**stha-3 (Conserved secreted protein), Caenorhabditis elegans**

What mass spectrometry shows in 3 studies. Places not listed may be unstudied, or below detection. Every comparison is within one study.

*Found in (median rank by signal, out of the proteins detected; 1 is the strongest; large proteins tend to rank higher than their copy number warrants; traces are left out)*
• whole worm	rank 550 of 1400 (1 study)

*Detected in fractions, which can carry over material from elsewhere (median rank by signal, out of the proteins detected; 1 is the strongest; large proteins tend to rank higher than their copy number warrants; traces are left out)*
• whole animal, insoluble fraction	rank 680 of 3900 (1 study)

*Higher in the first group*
• insoluble protein aggregates from Caenorhabditis elegans; day 6 vs day 0, wild type: 12-fold (n=3)

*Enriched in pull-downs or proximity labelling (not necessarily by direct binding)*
• anti-RFP pull-downs from gravid adult Caenorhabditis elegans; mCherry::DRSH-1 pull-down vs wild-type control pull-down: 4.2-fold (n=4)